Title: Canis lupus GSPT1 G1 to S phase transition 1

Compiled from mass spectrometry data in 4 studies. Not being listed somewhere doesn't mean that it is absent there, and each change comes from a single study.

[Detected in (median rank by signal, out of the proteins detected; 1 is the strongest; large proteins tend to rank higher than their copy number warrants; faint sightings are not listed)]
• endothelial colony-forming cells | rank 1300 of 7200 (1 study)
• MDCK cells (Canis lupus familiaris with Influenza A virus) | rank 800 of 1300 (1 study)
• SI-6 cells (Canis lupus familiaris with Influenza A virus) | rank 820 of 1300 (1 study)

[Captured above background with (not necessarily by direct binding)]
• OSBP-TurboID vs wild-type cells without TurboID [streptavidin pull-downs from canine MDCK cells stably expressing OSBP-TurboID-HA vs streptavidin pull-downs from wild-type canine MDCK cells without TurboID]: quantified only in DMSO (n=3)
• Pals1-APEX2-EGFP with H2O2 (0 min) vs no-peroxide control [streptavidin pull-downs of APEX2 proximity-labelled proteins from MDCK-II cells]: 5.8x (n=3)